# Bos taurus VNN2 (Vanin 2)

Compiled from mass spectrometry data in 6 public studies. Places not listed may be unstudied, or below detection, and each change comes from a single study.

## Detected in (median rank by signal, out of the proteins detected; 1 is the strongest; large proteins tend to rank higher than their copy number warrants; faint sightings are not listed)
• milk somatic cells — #440 of 1500 (1 study)
• sperm — #540 of 1700 (1 study)
• peripheral blood lymphocytes — #1200 of 1900 (1 study)

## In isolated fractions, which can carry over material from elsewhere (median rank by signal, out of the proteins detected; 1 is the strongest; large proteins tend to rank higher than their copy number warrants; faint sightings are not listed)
• uterine fluid, extracellular vesicles — #290 of 1600 (2 studies, 120 to 460)

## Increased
• pools of 4 in vivo-developed embryos from Holstein donor cows | blastocyst vs 8-12 cell stage | quantified only in blastocyst (n=4)